Title: Zinc finger protein 226 (ZNF226), Homo sapiens

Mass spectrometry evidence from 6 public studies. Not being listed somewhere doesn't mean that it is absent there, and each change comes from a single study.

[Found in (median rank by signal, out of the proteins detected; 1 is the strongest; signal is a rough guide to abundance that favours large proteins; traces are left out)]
HCT116 cells  no. 6800 of 11000 (1 study)
D283 Med cells  no. 6700 of 9600 (1 study)
iPSC-derived cardiomyocytes  no. 7500 of 11000 (1 study)

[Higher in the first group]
primary B cells isolated from human peripheral blood and cultured; EBV infection (4 days) vs uninfected: 2x (n=3)
primary B cells isolated from human peripheral blood and cultured; EBV infection (7 days) vs uninfected: 2.3x (n=3)
primary B cells isolated from human peripheral blood and cultured; EBV infection (14 days) vs uninfected: 2.3x (n=3)
primary B cells isolated from human peripheral blood and cultured; EBV infection (28 days) vs uninfected: 2.4x (n=3)
human HT-1080 fibrosarcoma cells; elesclomol with CuCl2 vs vehicle (DMSO): 2.6x (n=3)

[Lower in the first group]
human induced pluripotent stem cells 201B7 vs human dermal fibroblasts HDF1388 in culture; iPSC 201B7 vs parental dermal fibroblasts: 2.9x (n=3)